== Ethanolamine phosphate ==

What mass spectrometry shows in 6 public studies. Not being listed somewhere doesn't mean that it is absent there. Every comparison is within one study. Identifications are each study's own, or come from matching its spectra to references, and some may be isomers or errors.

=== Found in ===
  cultured cells (Escherichia coli): 2 studies
  cecal contents (Mus musculus with Bacteroides thetaiotaomicron with Clostridium sporogenes with Escherichia coli): 1 study
  cecal contents (Mus musculus with Bacteroides thetaiotaomicron with Clostridium sporogenes with Escherichia coli with Clostridioides difficile): 1 study
  liver (Mus musculus): 1 study
  blood serum (Mus musculus): 1 study
  duodenum (Rattus norvegicus): 1 study
  ileum (Rattus norvegicus): 1 study
  cultured cells (Saccharomyces cerevisiae): 1 study
  cultured cells (Salmonella enterica): 1 study

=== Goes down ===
  wild-type C. difficile R20291 infection vs uninfected [cecal contents of gnotobiotic Swiss Webster mice colonized with B. thetaiotaomicron, C. sporogenes and E. coli]: 3.2x (n=4)
  wild-type vs toxin-deficient C. difficile R20291 infection [cecal contents of gnotobiotic Swiss Webster mice colonized with B. thetaiotaomicron, C. sporogenes and E. coli]: 3.5x (n=5)